Rattus norvegicus Rae1 (mRNA export factor)

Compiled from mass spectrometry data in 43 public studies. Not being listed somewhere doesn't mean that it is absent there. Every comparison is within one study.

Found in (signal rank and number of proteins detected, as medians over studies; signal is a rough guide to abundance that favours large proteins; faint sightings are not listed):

  R28 cells | #650 of 4200 (1 study)
  thymus | #810 of 3800 (1 study)
  Sertoli cells | #1300 of 4400 (1 study)
  INS-1E cells | #1500 of 6300 (2 studies, 1500 to 1600)
  spermatocytes | #1300 of 4300 (1 study)
  spermatids | #1300 of 4200 (1 study)
  cultured neuronal cells | #1900 of 6300 (1 study)
  INS-1 cells | #1800 of 5000 (1 study)
  PC12 cells | #1500 of 3600 (3 studies, 1200 to 2700)
  NR8383 cells | #2000 of 6000 (1 study)
  bone marrow mesenchymal stromal cells | #2300 of 7300 (1 study)
  cardiomyocytes | #1900 of 4700 (2 studies, 1500 to 2400)
  neurointermediate lobe of pituitary | #2500 of 7400 (2 studies, 2100 to 2900)
  heart primordium | #2400 of 7200 (1 study)
  atrial cardiomyocytes | #1900 of 4400 (1 study)
  astrocytes | #1700 of 3700 (1 study)
  spinal cord | #2500 of 6200 (3 studies, 2500 to 4400)
  primitive heart tube | #2700 of 7100 (1 study)
  testis | #2200 of 4200 (2 studies, 1700 to 2600)
  INS-1 832/13 cells | #1900 of 3200 (1 study)
  prostate | #2200 of 3900 (1 study)
  lung | #3100 of 7600 (2 studies, 2900 to 3300)
  nucleus accumbens | #2700 of 5900 (2 studies, 2300 to 3200)
  hippocampus | #3000 of 6400 (4 studies, 2600 to 4200)
  medial amygdala | #2600 of 4500 (1 study)
  lateral septum | #2400 of 3800 (1 study)
  liver | #2900 of 5900 (2 studies, 2900 to 3000)
  cortical neurons | #2700 of 4700 (1 study)
  glomerulus | #3200 of 6200 (1 study)
  medial prefrontal cortex | #2700 of 4500 (1 study)
  frontal cortex | #3200 of 5800 (2 studies, 2700 to 3600)
  kidney tubules | #3200 of 5900 (1 study)
  kidney | #3400 of 6200 (4 studies, 1500 to 4100)
  heart | #4400 of 6700 (1 study)

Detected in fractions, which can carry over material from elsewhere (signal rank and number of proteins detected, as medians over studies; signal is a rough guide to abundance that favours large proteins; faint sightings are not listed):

  INS-1E cells, nucleus | #320 of 9300 (1 study)
  forebrain, nucleus | #170 of 850 (1 study)

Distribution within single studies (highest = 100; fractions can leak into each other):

  fractions of INS-1E cells: nucleus 100, whole 10, cytoplasm 3, membranes 2

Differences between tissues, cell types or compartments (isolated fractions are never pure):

  Rattus norvegicus INS-1E cells; cytoplasm vs total lysate: 3.4-fold lower (n=3)
  Rattus norvegicus INS-1E cells; membrane fraction vs total lysate: 4.6-fold lower (n=3)
  Rattus norvegicus INS-1E cells; nucleus vs total lysate: 9.9-fold higher (n=3)
  Rattus norvegicus; testis vs kidney: 1.5-fold higher (n=4)